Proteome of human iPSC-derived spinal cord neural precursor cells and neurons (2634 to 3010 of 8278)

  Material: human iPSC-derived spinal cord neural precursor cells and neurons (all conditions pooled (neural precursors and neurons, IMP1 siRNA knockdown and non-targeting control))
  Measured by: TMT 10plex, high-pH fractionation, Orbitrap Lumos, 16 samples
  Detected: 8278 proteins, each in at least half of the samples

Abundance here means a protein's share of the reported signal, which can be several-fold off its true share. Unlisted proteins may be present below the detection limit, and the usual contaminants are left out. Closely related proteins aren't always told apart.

Small ribosomal subunit protein uS9m (MRPS9) [P82933]: 100 ppm; Chronophin (PDXP) [Q96GD0]: 100 ppm; Serine/threonine-protein kinase BRSK2 (BRSK2) [Q8IWQ3]: 100 ppm; Delta(24)-sterol reductase (DHCR24) [Q15392]: 100 ppm; RUN domain-containing protein 3A (RUNDC3A) [Q59EK9]: 100 ppm; Charged multivesicular body protein 2a (CHMP2A) [O43633]: 100 ppm; Ras-related protein Rab-8B (RAB8B) [Q92930]: 100 ppm; FXYD domain-containing ion transport regulator 6 (FXYD6) [Q9H0Q3]: 100 ppm; Lysine-specific demethylase 4B (KDM4B) [O94953]: 100 ppm; Rho GTPase-activating protein 17 (ARHGAP17) [Q68EM7]: 100 ppm; Leydig cell tumor 10 kDa protein homolog (C19orf53) [Q9UNZ5]: 100 ppm; Membrane-associated guanylate kinase, WW and PDZ domain-containing protein 2 (MAGI2) [Q86UL8]: 100 ppm; Tyrosine-protein kinase Yes (YES1) [P07947]: 100 ppm; Interferon-induced protein with tetratricopeptide repeats 5 (IFIT5) [Q13325]: 100 ppm.
E3 ubiquitin-protein ligase CBL (CBL) [P22681]: 100 ppm; Adapter SH3BGRL (SH3BGRL) [O75368]: 100 ppm; Arginine/serine-rich coiled-coil protein 2 (RSRC2) [Q7L4I2]: 100 ppm, seen in 15 of 16; Probable E3 ubiquitin-protein ligase HERC4 (HERC4) [Q5GLZ8]: 100 ppm; Palladin (PALLD) [Q8WX93]: 100 ppm; Enolase-phosphatase E1 (ENOPH1) [Q9UHY7]: 100 ppm; Protein NDRG4 (NDRG4) [Q9ULP0]: 100 ppm; Telomerase RNA component interacting RNase (TRIR) [Q9BQ61]: 100 ppm; Transmembrane protein 201 (TMEM201) [Q5SNT2]: 100 ppm; Conserved oligomeric Golgi complex subunit 2 (COG2) [Q14746]: 100 ppm; Malignant T-cell-amplified sequence 1 (MCTS1) [Q9ULC4]: 100 ppm; Protein FAM136A (FAM136A) [Q96C01]: 100 ppm; Small nuclear ribonucleoprotein G (SNRPG) [P62308]: 100 ppm; Developmentally-regulated GTP-binding protein 2 (DRG2) [P55039]: 100 ppm.
Microtubule-associated protein RP/EB family member 3 (MAPRE3) [Q9UPY8]: 100 ppm; NADH-cytochrome b5 reductase 1 (CYB5R1) [Q9UHQ9]: 100 ppm; Striatin-3 (STRN3) [Q13033]: 100 ppm; Extracellular sulfatase Sulf-1 (SULF1) [Q8IWU6]: 100 ppm, seen in 14 of 16; Vacuolar fusion protein CCZ1 homolog B (CCZ1B) [P86790]: 100 ppm; RalA-binding protein 1 (RALBP1) [Q15311]: 100 ppm; Zinc finger CCHC domain-containing protein 3 (ZCCHC3) [Q9NUD5]: 100 ppm; Peroxidasin homolog (PXDN) [Q92626]: 100 ppm; SPATS2-like protein (SPATS2L) [Q9NUQ6]: 100 ppm; Spindlin-1 (SPIN1) [Q9Y657]: 100 ppm; Armadillo repeat-containing protein 6 (ARMC6) [Q6NXE6]: 100 ppm; U3 small nucleolar RNA-associated protein 6 homolog (UTP6) [Q9NYH9]: 100 ppm; Vacuolar protein sorting-associated protein 26B (VPS26B) [Q4G0F5]: 99 ppm; Small nuclear ribonucleoprotein Sm D3 (SNRPD3) [P62318]: 99 ppm.
UPF0729 protein C18orf32 (C18orf32) [Q8TCD1]: 99 ppm; Chromodomain-helicase-DNA-binding protein 1 (CHD1) [O14646]: 99 ppm; Mitochondrial carnitine/acylcarnitine carrier protein (SLC25A20) [O43772]: 99 ppm; Actin-binding protein WASF1 (WASF1) [Q92558]: 99 ppm; Ubiquitin-conjugating enzyme E2 variant 1 (UBE2V1) [Q13404]: 99 ppm; Nucleoporin NDC1 (NDC1) [Q9BTX1]: 99 ppm; Contactin-associated protein 1 (CNTNAP1) [P78357]: 99 ppm; Transcription initiation factor TFIID subunit 7 (TAF7) [Q15545]: 99 ppm; Nectin-2 (NECTIN2) [Q92692]: 99 ppm; Nondiscriminating glutamyl-tRNA synthetase EARS2, mitochondrial (EARS2) [Q5JPH6]: 99 ppm; Mediator of RNA polymerase II transcription subunit 14 (MED14) [O60244]: 99 ppm; Stromal membrane-associated protein 1 (SMAP1) [Q8IYB5]: 99 ppm; Syntaxin-18 (STX18) [Q9P2W9]: 99 ppm; Asparaginyl-tRNA synthetase (NARS2) [Q96I59]: 99 ppm.
ADP-ribosylation factor 5 (ARF5) [P84085]: 99 ppm; Rab5 GDP/GTP exchange factor (RABGEF1) [Q9UJ41]: 99 ppm; Large ribosomal subunit protein mL39 (MRPL39) [Q9NYK5]: 99 ppm; Ephrin type-B receptor 3 (EPHB3) [P54753]: 99 ppm; Long-chain fatty acid transport protein 4 (SLC27A4) [Q6P1M0]: 99 ppm; Leucine-rich repeat flightless-interacting protein 1 (LRRFIP1) [Q32MZ4]: 99 ppm; ADP-ribosylation factor-binding protein GGA1 (GGA1) [Q9UJY5]: 99 ppm; SRA stem-loop-interacting RNA-binding protein, mitochondrial (SLIRP) [Q9GZT3]: 99 ppm, seen in 15 of 16; U3 small nucleolar RNA-associated protein 4 homolog (UTP4) [Q969X6]: 99 ppm; Quinone oxidoreductase-like protein 1 (CRYZL1) [O95825]: 99 ppm; NADH dehydrogenase [ubiquinone] 1 alpha subcomplex subunit 12 (NDUFA12) [Q9UI09]: 99 ppm; Enoyl-CoA delta isomerase 1, mitochondrial (ECI1) [P42126]: 99 ppm; CD99 antigen (CD99) [P14209]: 99 ppm; Vesicle transport through interaction with t-SNAREs homolog 1B (VTI1B) [Q9UEU0]: 98 ppm.
tRNA (guanine(6)-N(2))-methyltransferase THUMP3 (THUMPD3) [Q9BV44]: 98 ppm; WD repeat-containing protein 41 (WDR41) [Q9HAD4]: 98 ppm; Neuronal pentraxin-2 (NPTX2) [P47972]: 98 ppm, seen in 14 of 16; Tyrosine-protein phosphatase non-receptor type 13 (PTPN13) [Q12923]: 98 ppm, seen in 15 of 16; CWF19-like protein 1 (CWF19L1) [Q69YN2]: 98 ppm; Atlastin-2 (ATL2) [Q8NHH9]: 98 ppm; Small ribosomal subunit protein mS23 (MRPS23) [Q9Y3D9]: 98 ppm; Cell cycle control protein 50A (TMEM30A) [Q9NV96]: 98 ppm; Adenosine 5'-monophosphoramidase HINT1 (HINT1) [P49773]: 98 ppm; Serine/threonine-protein kinase N2 (PKN2) [Q16513]: 98 ppm; Actin nucleation-promoting factor WASL (WASL) [O00401]: 98 ppm; Procollagen galactosyltransferase 1 (COLGALT1) [Q8NBJ5]: 98 ppm; Serine/threonine-protein phosphatase 2A 56 kDa regulatory subunit epsilon isoform (PPP2R5E) [Q16537]: 98 ppm; Tubulin beta-6 chain (TUBB6) [Q9BUF5]: 98 ppm.
Protein canopy homolog 3 (CNPY3) [Q9BT09]: 98 ppm; Haloacid dehalogenase-like hydrolase domain-containing protein 2 (HDHD2) [Q9H0R4]: 98 ppm; Pyridoxal-dependent decarboxylase domain-containing protein 1 (PDXDC1) [Q6P996]: 98 ppm; Protein disulfide-isomerase A5 (PDIA5) [Q14554]: 98 ppm, seen in 14 of 16; Rab-like protein 3 (RABL3) [Q5HYI8]: 98 ppm; Bromodomain-containing protein 2 (BRD2) [P25440]: 98 ppm; C-terminal-binding protein 1 (CTBP1) [Q13363]: 98 ppm; DnaJ homolog subfamily B member 6 (DNAJB6) [O75190]: 98 ppm; Protein PRRC1 (PRRC1) [Q96M27]: 98 ppm; 26S proteasome non-ATPase regulatory subunit 9 (PSMD9) [O00233]: 97 ppm; Dystroglycan 1 (DAG1) [Q14118]: 97 ppm; TATA element modulatory factor (TMF1) [P82094]: 97 ppm; SRSF protein kinase 2 (SRPK2) [P78362]: 97 ppm; Ethanolamine-phosphate cytidylyltransferase (PCYT2) [Q99447]: 97 ppm.
Eukaryotic translation initiation factor 6 (EIF6) [P56537]: 97 ppm; ATP-dependent RNA helicase DHX8 (DHX8) [Q14562]: 97 ppm; C-terminal-binding protein 2 (CTBP2) [P56545]: 97 ppm; Serine/threonine-protein kinase MARK2 (MARK2) [Q7KZI7]: 97 ppm; Trafficking protein particle complex subunit 9 (TRAPPC9) [Q96Q05]: 97 ppm; Conserved oligomeric Golgi complex subunit 1 (COG1) [Q8WTW3]: 97 ppm; F-box-like/WD repeat-containing protein TBL1XR1 (TBL1XR1) [Q9BZK7]: 97 ppm; Serine/threonine-protein kinase LMTK3 (LMTK3) [Q96Q04]: 97 ppm; Phosphoinositide 3-kinase regulatory subunit 4 (PIK3R4) [Q99570]: 97 ppm; S phase cyclin A-associated protein in the endoplasmic reticulum (SCAPER) [Q9BY12]: 97 ppm; Adenine phosphoribosyltransferase (APRT) [P07741]: 97 ppm; E3 ubiquitin-protein ligase UBR3 (UBR3) [Q6ZT12]: 97 ppm; Deoxyribonuclease TATDN1 (TATDN1) [Q6P1N9]: 97 ppm; Purine nucleoside phosphorylase (PNP) [P00491]: 97 ppm.
Protein phosphatase 1A (PPM1A) [P35813]: 97 ppm; Ribonucleoprotein PTB-binding 1 (RAVER1) [Q8IY67]: 97 ppm; High mobility group nucleosome-binding domain-containing protein 5 (HMGN5) [P82970]: 97 ppm; Katanin p60 ATPase-containing subunit A-like 1 (KATNAL1) [Q9BW62]: 97 ppm; Anaphase-promoting complex subunit 1 (ANAPC1) [Q9H1A4]: 97 ppm; Peroxisomal acyl-coenzyme A oxidase 3 (ACOX3) [O15254]: 96 ppm; Cyclin-dependent kinase 6 (CDK6) [Q00534]: 96 ppm; Conserved oligomeric Golgi complex subunit 7 (COG7) [P83436]: 96 ppm; Autophagy-related protein 2 homolog B (ATG2B) [Q96BY7]: 96 ppm; Mothers against decapentaplegic homolog 4 (SMAD4) [Q13485]: 96 ppm; Tripeptidyl-peptidase 1 (TPP1) [O14773]: 96 ppm; Dynein axonemal assembly factor 5 (DNAAF5) [Q86Y56]: 96 ppm; C-Maf-inducing protein (CMIP) [Q8IY22]: 96 ppm; ATP synthase F(0) complex subunit g, mitochondrial (ATP5MG) [O75964]: 96 ppm.
Ragulator complex protein LAMTOR2 (LAMTOR2) [Q9Y2Q5]: 96 ppm; Arf-GAP with GTPase, ANK repeat and PH domain-containing protein 1 (AGAP1) [Q9UPQ3]: 96 ppm; Triokinase/FMN cyclase (TKFC) [Q3LXA3]: 96 ppm; Phosducin-like protein 3 (PDCL3) [Q9H2J4]: 96 ppm; Tetratricopeptide repeat protein 19, mitochondrial (TTC19) [Q6DKK2]: 96 ppm; Bifunctional polynucleotide phosphatase/kinase (PNKP) [Q96T60]: 96 ppm; Methylsterol monooxygenase 1 (MSMO1) [Q15800]: 96 ppm; Transmembrane protein 245 (TMEM245) [Q9H330]: 96 ppm; Glia maturation factor beta (GMFB) [P60983]: 96 ppm; Pre-mRNA-splicing factor 38A (PRPF38A) [Q8NAV1]: 96 ppm; Mortality factor 4-like protein 2 (MORF4L2) [Q15014]: 96 ppm, seen in 15 of 16; Replication factor C subunit 5 (RFC5) [P40937]: 96 ppm; NADH dehydrogenase [ubiquinone] iron-sulfur protein 6, mitochondrial (NDUFS6) [O75380]: 96 ppm; WD repeat-containing protein 43 (WDR43) [Q15061]: 96 ppm.
PRA1 family protein 2 (PRAF2) [O60831]: 96 ppm; Galectin-1 (LGALS1) [P09382]: 95 ppm; Transforming protein RhoA (RHOA) [P61586]: 95 ppm; Noelin (OLFM1) [Q99784]: 95 ppm; Ceramide transfer protein (CERT1) [Q9Y5P4]: 95 ppm; Excitatory amino acid transporter 2 (SLC1A2) [P43004]: 95 ppm; Ubiquitin-conjugating enzyme E2 L3 (UBE2L3) [P68036]: 95 ppm; GATOR2 complex protein MIOS (MIOS) [Q9NXC5]: 95 ppm; Oxysterol-binding protein-related protein 9 (OSBPL9) [Q96SU4]: 95 ppm; Large ribosomal subunit protein mL45 (MRPL45) [Q9BRJ2]: 95 ppm; Cytosolic 5'-nucleotidase 3A (NT5C3A) [Q9H0P0]: 95 ppm; Intraflagellar transport protein 27 homolog (IFT27) [Q9BW83]: 95 ppm; Ras-related protein Rab-3C (RAB3C) [Q96E17]: 95 ppm; RNA-binding protein with serine-rich domain 1 (RNPS1) [Q15287]: 95 ppm.
60S ribosomal export protein NMD3 (NMD3) [Q96D46]: 95 ppm; Myosin regulatory light chain 12B (MYL12B) [O14950]: 95 ppm; Small ribosomal subunit protein mS35 (MRPS35) [P82673]: 95 ppm; PH and SEC7 domain-containing protein 2 (PSD2) [Q9BQI7]: 95 ppm; Large ribosomal subunit protein P1 (RPLP1) [P05386]: 95 ppm; MAX gene-associated protein (MGA) [Q8IWI9]: 95 ppm; Galactocerebrosidase (GALC) [P54803]: 95 ppm; WD repeat-containing protein 35 (WDR35) [Q9P2L0]: 95 ppm; DNA-directed RNA polymerase I subunit RPA1 (POLR1A) [O95602]: 95 ppm; MTOR-associated protein MEAK7 (MEAK7) [Q6P9B6]: 95 ppm; Splicing factor, arginine/serine-rich 19 (SCAF1) [Q9H7N4]: 95 ppm; Prolyl 3-hydroxylase 1 (P3H1) [Q32P28]: 94 ppm; Ubiquitin-like modifier-activating enzyme 5 (UBA5) [Q9GZZ9]: 94 ppm; Large ribosomal subunit protein mL62 (MRPL58) [Q14197]: 94 ppm.
E3 SUMO-protein ligase ZNF451 (ZNF451) [Q9Y4E5]: 94 ppm; Mediator of RNA polymerase II transcription subunit 16 (MED16) [Q9Y2X0]: 94 ppm, seen in 15 of 16; Serine/threonine-protein kinase 33 (STK33) [Q9BYT3]: 94 ppm; Cyclin-dependent kinase 9 (CDK9) [P50750]: 94 ppm; Vacuolar protein sorting-associated protein 4B (VPS4B) [O75351]: 94 ppm; REST corepressor 2 (RCOR2) [Q8IZ40]: 94 ppm; Breast cancer metastasis-suppressor 1-like protein (BRMS1L) [Q5PSV4]: 94 ppm; Spermidine synthase (SRM) [P19623]: 94 ppm; Probable ATP-dependent RNA helicase DHX40 (DHX40) [Q8IX18]: 94 ppm; Vacuolar protein sorting-associated protein 26A (VPS26A) [O75436]: 94 ppm; Phosphatidylinositol 5-phosphate 4-kinase type-2 beta (PIP4K2B) [P78356]: 94 ppm; ELMO domain-containing protein 2 (ELMOD2) [Q8IZ81]: 94 ppm; Actin-related protein 2/3 complex subunit 5-like protein (ARPC5L) [Q9BPX5]: 94 ppm; Twinfilin-2 (TWF2) [Q6IBS0]: 94 ppm.
THO complex subunit 3 (THOC3) [Q96J01]: 94 ppm; Splicing factor 3B subunit 6 (SF3B6) [Q9Y3B4]: 94 ppm, seen in 15 of 16; PSME3-interacting protein (PSME3IP1) [Q9GZU8]: 94 ppm; Spliceosome-associated protein CWC27 homolog (CWC27) [Q6UX04]: 94 ppm; ATP-dependent Clp protease proteolytic subunit, mitochondrial (CLPP) [Q16740]: 94 ppm; Transcription factor Gibbin (AHDC1) [Q5TGY3]: 94 ppm; ATPase family AAA domain-containing protein 3A (ATAD3A) [Q9NVI7]: 94 ppm; Glutamine synthetase (GLUL) [P15104]: 94 ppm; Homer protein homolog 3 (HOMER3) [Q9NSC5]: 93 ppm; Arginine/serine-rich protein PNISR (PNISR) [Q8TF01]: 93 ppm; Menin (MEN1) [O00255]: 93 ppm; Small ribosomal subunit protein eS21 (RPS21) [P63220]: 93 ppm; Serine/threonine-protein kinase N1 (PKN1) [Q16512]: 93 ppm; Exosome complex component RRP43 (EXOSC8) [Q96B26]: 93 ppm.
Methionine aminopeptidase 1 (METAP1) [P53582]: 93 ppm; Protein HIRA (HIRA) [P54198]: 93 ppm; Exosome complex component MTR3 (EXOSC6) [Q5RKV6]: 93 ppm; Deaminated glutathione amidase (NIT1) [Q86X76]: 93 ppm; Neuropilin-2 (NRP2) [O60462]: 93 ppm; Mortality factor 4-like protein 1 (MORF4L1) [Q9UBU8]: 93 ppm; Origin recognition complex subunit 3 (ORC3) [Q9UBD5]: 93 ppm; FAD-dependent oxidoreductase domain-containing protein 1 (FOXRED1) [Q96CU9]: 93 ppm; Ras-related protein Rab-31 (RAB31) [Q13636]: 93 ppm; Protein ITPRID2 (ITPRID2) [P28290]: 93 ppm; NIF3-like protein 1 (NIF3L1) [Q9GZT8]: 93 ppm; cAMP-dependent protein kinase catalytic subunit beta (PRKACB) [P22694]: 93 ppm; U6 snRNA-associated Sm-like protein LSm6 (LSM6) [P62312]: 93 ppm; Cleavage stimulation factor subunit 2 (CSTF2) [P33240]: 93 ppm.
Hamartin (TSC1) [Q92574]: 93 ppm; Peroxisomal membrane protein PEX14 (PEX14) [O75381]: 93 ppm; Large ribosomal subunit protein eL22 (RPL22) [P35268]: 92 ppm; E3 ubiquitin-protein ligase TRIM13 (TRIM13) [O60858]: 92 ppm; Serine palmitoyltransferase 2 (SPTLC2) [O15270]: 92 ppm; Alanyl-tRNA editing protein Aarsd1 (AARSD1) [Q9BTE6]: 92 ppm; Glycogen synthase kinase-3 alpha (GSK3A) [P49840]: 92 ppm; MMS19 nucleotide excision repair protein homolog (MMS19) [Q96T76]: 92 ppm; Cell adhesion molecule 2 (CADM2) [Q8N3J6]: 92 ppm; Acyl-CoA 6-desaturase (FADS2) [O95864]: 92 ppm; Polyadenylate-binding protein-interacting protein 1 (PAIP1) [Q9H074]: 92 ppm; UBX domain-containing protein 1 (UBXN1) [Q04323]: 92 ppm; Periplakin (PPL) [O60437]: 92 ppm, seen in 8 of 16; CD44 antigen (CD44) [P16070]: 92 ppm, seen in 8 of 16.
Disintegrin and metalloproteinase domain-containing protein 17 (ADAM17) [P78536]: 92 ppm; Acetyl-coenzyme A synthetase, cytoplasmic (ACSS2) [Q9NR19]: 92 ppm; Negative elongation factor E (NELFE) [P18615]: 92 ppm; Glutathione S-transferase A4 (GSTA4) [O15217]: 92 ppm; Ras GTPase-activating protein 3 (RASA3) [Q14644]: 92 ppm; Transcriptional regulator protein Pur-beta (PURB) [Q96QR8]: 92 ppm; Gasdermin-E (GSDME) [O60443]: 92 ppm; Actin-histidine N-methyltransferase (SETD3) [Q86TU7]: 92 ppm; CCR4-NOT transcription complex subunit 2 (CNOT2) [Q9NZN8]: 92 ppm; Peptidyl-prolyl cis-trans isomerase-like 3 (PPIL3) [Q9H2H8]: 92 ppm; Enoyl-CoA delta isomerase 2 (ECI2) [O75521]: 92 ppm; Cytosolic carboxypeptidase 1 (AGTPBP1) [Q9UPW5]: 92 ppm; Negative elongation factor A (NELFA) [Q9H3P2]: 92 ppm; Septin-8 (SEPTIN8) [Q92599]: 92 ppm.
Armadillo repeat-containing X-linked protein 3 (ARMCX3) [Q9UH62]: 92 ppm; Glycylpeptide N-tetradecanoyltransferase 2 (NMT2) [O60551]: 92 ppm; Protein BRICK1 (BRK1) [Q8WUW1]: 91 ppm; Lipid droplet-associated hydrolase (LDAH) [Q9H6V9]: 91 ppm; Signal peptidase complex catalytic subunit SEC11A (SEC11A) [P67812]: 91 ppm, seen in 15 of 16; NAD-dependent protein deacetylase sirtuin-2 (SIRT2) [Q8IXJ6]: 91 ppm; Coilin (COIL) [P38432]: 91 ppm; Serine/threonine-protein kinase PAK 1 (PAK1) [Q13153]: 91 ppm; Tumor protein D52 (TPD52) [P55327]: 91 ppm; NEDD4-binding protein 1 (N4BP1) [O75113]: 91 ppm; Endoplasmic reticulum metallopeptidase 1 (ERMP1) [Q7Z2K6]: 91 ppm; Disks large homolog 3 (DLG3) [Q92796]: 91 ppm; Plasma alpha-L-fucosidase (FUCA2) [Q9BTY2]: 91 ppm; Coatomer subunit epsilon (COPE) [O14579]: 91 ppm.
Oxysterol-binding protein-related protein 6 (OSBPL6) [Q9BZF3]: 91 ppm; Pumilio homolog 3 (PUM3) [Q15397]: 91 ppm; Leucine-rich repeat protein SHOC-2 (SHOC2) [Q9UQ13]: 91 ppm; Ribosome biogenesis protein WDR12 (WDR12) [Q9GZL7]: 91 ppm; Stearoyl-CoA desaturase (SCD) [O00767]: 91 ppm; Peroxiredoxin-4 (PRDX4) [Q13162]: 91 ppm; ATPase inhibitor, mitochondrial (ATP5IF1) [Q9UII2]: 91 ppm; Mitochondrial ribonuclease P catalytic subunit (PRORP) [O15091]: 91 ppm; Deoxyribose-phosphate aldolase (DERA) [Q9Y315]: 90 ppm; Sideroflexin-3 (SFXN3) [Q9BWM7]: 90 ppm; Proline-rich protein 12 (PRR12) [Q9ULL5]: 90 ppm; Dolichyl-diphosphooligosaccharide--protein glycosyltransferase subunit TUSC3 (TUSC3) [Q13454]: 90 ppm; Pre-rRNA-processing protein TSR1 homolog (TSR1) [Q2NL82]: 90 ppm; TBC1 domain family member 5 (TBC1D5) [Q92609]: 90 ppm.
Acyl-CoA (8-3)-desaturase (FADS1) [O60427]: 90 ppm; Spliceosome-associated protein CWC15 homolog (CWC15) [Q9P013]: 90 ppm; Calcineurin-binding protein cabin-1 (CABIN1) [Q9Y6J0]: 90 ppm; Transmembrane protein 209 (TMEM209) [Q96SK2]: 90 ppm; Ras-related protein Rab-23 (RAB23) [Q9ULC3]: 90 ppm; Lysophosphatidylserine lipase ABHD12 (ABHD12) [Q8N2K0]: 90 ppm; Isochorismatase domain-containing protein 1 (ISOC1) [Q96CN7]: 90 ppm; Alpha-(1,6)-fucosyltransferase (FUT8) [Q9BYC5]: 90 ppm; Basal cell adhesion molecule (BCAM) [P50895]: 90 ppm; Prefoldin subunit 4 (PFDN4) [Q9NQP4]: 90 ppm; Chromatin target of PRMT1 protein (CHTOP) [Q9Y3Y2]: 90 ppm; Protein BUD31 homolog (BUD31) [P41223]: 90 ppm; cAMP-dependent protein kinase type I-alpha regulatory subunit (PRKAR1A) [P10644]: 90 ppm; H/ACA ribonucleoprotein complex subunit 2 (NHP2) [Q9NX24]: 90 ppm.
TBC1 domain family member 10B (TBC1D10B) [Q4KMP7]: 90 ppm; DCN1-like protein 1 (DCUN1D1) [Q96GG9]: 90 ppm; Calpastatin (CAST) [P20810]: 90 ppm; WD repeat-containing protein 7 (WDR7) [Q9Y4E6]: 89 ppm; CD2 antigen cytoplasmic tail-binding protein 2 (CD2BP2) [O95400]: 89 ppm; Leucyl-cystinyl aminopeptidase (LNPEP) [Q9UIQ6]: 89 ppm; Bromodomain adjacent to zinc finger domain protein 2A (BAZ2A) [Q9UIF9]: 89 ppm; Rab GTPase-binding effector protein 2 (RABEP2) [Q9H5N1]: 89 ppm; Inverted formin-2 (INF2) [Q27J81]: 89 ppm; Condensin complex subunit 2 (NCAPH) [Q15003]: 89 ppm; Eukaryotic translation elongation factor 1 epsilon-1 (EEF1E1) [O43324]: 89 ppm; Unhealthy ribosome biogenesis protein 2 homolog (URB2) [Q14146]: 89 ppm; Protein lin-7 homolog C (LIN7C) [Q9NUP9]: 89 ppm; P2X purinoceptor 3 (P2RX3) [P56373]: 89 ppm.
Phosphorylase b kinase regulatory subunit beta (PHKB) [Q93100]: 89 ppm; S-adenosylhomocysteine hydrolase-like protein 1 (AHCYL1) [O43865]: 89 ppm; Armadillo repeat-containing X-linked protein 1 (ARMCX1) [Q9P291]: 89 ppm; Phosphatidylinositol 4-kinase type 2-alpha (PI4K2A) [Q9BTU6]: 89 ppm; Dynactin subunit 6 (DCTN6) [O00399]: 89 ppm; High mobility group protein 20A (HMG20A) [Q9NP66]: 89 ppm; Proline-rich transmembrane protein 2 (PRRT2) [Q7Z6L0]: 89 ppm; YEATS domain-containing protein 4 (YEATS4) [O95619]: 89 ppm; Protein O-glucosyltransferase 3 (POGLUT3) [Q7Z4H8]: 89 ppm; Peptidyl-prolyl cis-trans isomerase FKBP2 (FKBP2) [P26885]: 88 ppm; Structural maintenance of chromosomes protein 5 (SMC5) [Q8IY18]: 88 ppm; Serine/threonine-protein kinase TAO2 (TAOK2) [Q9UL54]: 88 ppm; Periodic tryptophan protein 1 homolog (PWP1) [Q13610]: 88 ppm; GPI-anchor transamidase component GPAA1 (GPAA1) [O43292]: 88 ppm, seen in 15 of 16.
Nischarin (NISCH) [Q9Y2I1]: 88 ppm; Matrix metalloproteinase-15 (MMP15) [P51511]: 88 ppm; TOX high mobility group box family member 4 (TOX4) [O94842]: 88 ppm; Chromogranin-A (CHGA) [P10645]: 88 ppm; Selenoprotein F (SELENOF) [O60613]: 88 ppm; Ankyrin repeat and KH domain-containing protein 1 (ANKHD1) [Q8IWZ3]: 88 ppm; Tetratricopeptide repeat protein 21B (TTC21B) [Q7Z4L5]: 88 ppm; Golgi integral membrane protein 4 (GOLIM4) [O00461]: 88 ppm; ATP synthase F(0) complex subunit e, mitochondrial (ATP5ME) [P56385]: 88 ppm; Novel acetylcholine receptor chaperone (TMEM35A) [Q53FP2]: 88 ppm; V-type proton ATPase subunit S1 (ATP6AP1) [Q15904]: 88 ppm; Midkine (MDK) [P21741]: 88 ppm; Integrator complex subunit 6 (INTS6) [Q9UL03]: 88 ppm; MICOS complex subunit MIC25 (CHCHD6) [Q9BRQ6]: 88 ppm.
Intraflagellar transport protein 74 homolog (IFT74) [Q96LB3]: 88 ppm; Polymerase delta-interacting protein 2 (POLDIP2) [Q9Y2S7]: 88 ppm; Fibroblast growth factor-binding protein 3 (FGFBP3) [Q8TAT2]: 88 ppm; V-type proton ATPase subunit D (ATP6V1D) [Q9Y5K8]: 88 ppm; Leucine-rich repeats and immunoglobulin-like domains protein 1 (LRIG1) [Q96JA1]: 88 ppm, seen in 15 of 16; YTH domain-containing family protein 2 (YTHDF2) [Q9Y5A9]: 88 ppm; Intraflagellar transport protein 172 homolog (IFT172) [Q9UG01]: 88 ppm; von Willebrand factor A domain-containing protein 5A (VWA5A) [O00534]: 88 ppm; eIF-2-alpha kinase GCN2 (EIF2AK4) [Q9P2K8]: 88 ppm; U3 small nucleolar RNA-associated protein 15 homolog (UTP15) [Q8TED0]: 88 ppm; WD repeat-containing protein 75 (WDR75) [Q8IWA0]: 88 ppm; Mitochondrial import receptor subunit TOM22 homolog (TOMM22) [Q9NS69]: 88 ppm; Glomulin (GLMN) [Q92990]: 88 ppm; Mitochondrial import receptor subunit TOM5 homolog (TOMM5) [Q8N4H5]: 88 ppm, seen in 15 of 16.
DDB1- and CUL4-associated factor 7 (DCAF7) [P61962]: 88 ppm; TOM1-like protein 2 (TOM1L2) [Q6ZVM7]: 88 ppm; Sin3 histone deacetylase corepressor complex component SDS3 (SUDS3) [Q9H7L9]: 88 ppm; Mitochondrial antiviral-signaling protein (MAVS) [Q7Z434]: 88 ppm; N-sulphoglucosamine sulphohydrolase (SGSH) [P51688]: 87 ppm; MICOS complex subunit MIC26 (APOO) [Q9BUR5]: 87 ppm; Heat shock 70 kDa protein 14 (HSPA14) [Q0VDF9]: 87 ppm; BLOC-1-related complex subunit 5 (BORCS5) [Q969J3]: 87 ppm; U6 snRNA-associated Sm-like protein LSm2 (LSM2) [Q9Y333]: 87 ppm; Charged multivesicular body protein 1b (CHMP1B) [Q7LBR1]: 87 ppm, seen in 15 of 16; Arf-GAP domain and FG repeat-containing protein 1 (AGFG1) [P52594]: 87 ppm; Glutamate--cysteine ligase catalytic subunit (GCLC) [P48506]: 87 ppm; S-methyl-5'-thioadenosine phosphorylase (MTAP) [Q13126]: 87 ppm; Ufm1-specific protease 2 (UFSP2) [Q9NUQ7]: 87 ppm.
NK-tumor recognition protein (NKTR) [P30414]: 87 ppm; Large ribosomal subunit protein uL3m (MRPL3) [P09001]: 87 ppm; Phosphatase and actin regulator 4 (PHACTR4) [Q8IZ21]: 87 ppm; Transmembrane protein 87A (TMEM87A) [Q8NBN3]: 87 ppm; Serine/threonine-protein kinase PAK 3 (PAK3) [O75914]: 87 ppm; PHD finger protein 21A (PHF21A) [Q96BD5]: 87 ppm; Volume-regulated anion channel subunit LRRC8A (LRRC8A) [Q8IWT6]: 87 ppm, seen in 15 of 16; Polyglutamine-binding protein 1 (PQBP1) [O60828]: 87 ppm; Histone deacetylase 1 (HDAC1) [Q13547]: 87 ppm; NAD-capped RNA hydrolase NUDT12 (NUDT12) [Q9BQG2]: 87 ppm; Lysine-specific demethylase 5A (KDM5A) [P29375]: 86 ppm; Toll-interacting protein (TOLLIP) [Q9H0E2]: 86 ppm; Histone-binding protein RBBP4 (RBBP4) [Q09028]: 86 ppm; Transcriptional regulator QRICH1 (QRICH1) [Q2TAL8]: 86 ppm.
Renin receptor (ATP6AP2) [O75787]: 86 ppm; Phosphatidylinositol 4-phosphate 3-kinase C2 domain-containing subunit alpha (PIK3C2A) [O00443]: 86 ppm; Neurexin-2 (NRXN2) [Q9P2S2]: 86 ppm; Insulin (INS) [P01308]: 86 ppm; Transducin-like enhancer protein 3 (TLE3) [Q04726]: 86 ppm; Mechanosensitive cation channel TMEM63B (TMEM63B) [Q5T3F8]: 86 ppm, seen in 15 of 16; Corrinoid adenosyltransferase MMAB (MMAB) [Q96EY8]: 86 ppm; N-alpha-acetyltransferase 10 (NAA10) [P41227]: 86 ppm; Sorting nexin-3 (SNX3) [O60493]: 86 ppm; RING-type E3 ubiquitin-protein ligase PPIL2 (PPIL2) [Q13356]: 86 ppm; Malonate--CoA ligase ACSF3, mitochondrial (ACSF3) [Q4G176]: 86 ppm; Ubiquitin carboxyl-terminal hydrolase 34 (USP34) [Q70CQ2]: 86 ppm; Alpha-N-acetylglucosaminidase (NAGLU) [P54802]: 86 ppm.